Rec8 – Meiotic recombination protein REC8 homolog in Mus musculus [Q8C5S7]

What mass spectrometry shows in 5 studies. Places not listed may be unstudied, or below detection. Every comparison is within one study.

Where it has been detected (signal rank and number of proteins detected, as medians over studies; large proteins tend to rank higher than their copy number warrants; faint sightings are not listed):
* spermatocytes | #3000 of 7000 (1 study)
* round spermatids | #4000 of 6100 (2 studies, 3600 to 4400)
* testis | #5100 of 9500 (2 studies, 4600 to 5700)

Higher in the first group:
* round spermatids vs late diplotene spermatocytes — sorted male germ cells from mouse testis — 2.1-fold (n=3)

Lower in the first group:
* Slc6a6 (TauT) knockout vs wild type — Lin-negative leukemia stem cells sorted from spleens of leukemic mice — 2-fold (n=5)
* zygotene vs leptotene spermatocytes — sorted male germ cells from mouse testis — 1.7-fold (n=3)
* early pachytene vs zygotene spermatocytes — sorted male germ cells from mouse testis — 1.6-fold (n=3)